ATAD3A ATPase family AAA domain containing 3A, Canis lupus [E2QZ61]

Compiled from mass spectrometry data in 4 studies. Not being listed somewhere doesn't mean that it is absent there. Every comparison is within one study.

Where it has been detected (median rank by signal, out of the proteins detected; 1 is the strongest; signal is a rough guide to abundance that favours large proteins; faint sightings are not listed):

* mammary tumor [#910 of 2000 (1 study)]
* SI-6 cells (Canis lupus familiaris with Influenza A virus) [#900 of 1300 (1 study)]
* MDCK cells (Canis lupus familiaris with Influenza A virus) [#940 of 1300 (1 study)]
* endothelial colony-forming cells [#3500 of 7200 (1 study)]

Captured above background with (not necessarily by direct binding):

* anti-GFP pull-downs from MDCK-C7 cells expressing tagged human claudins or GFP; claudin 10b pull-down vs GFP alone: 6.2x (n=4)
* anti-GFP pull-downs from MDCK-C7 cells expressing tagged human claudins or GFP; claudin 12 pull-down vs GFP alone: 4.2x (n=4)
* anti-GFP pull-downs from MDCK-C7 cells expressing tagged human claudins or GFP; claudin 15 pull-down vs GFP alone: 3.9x (n=4)
* anti-GFP pull-downs from MDCK-C7 cells expressing tagged human claudins or GFP; claudin 5 pull-down vs GFP alone: 2.4x (n=4)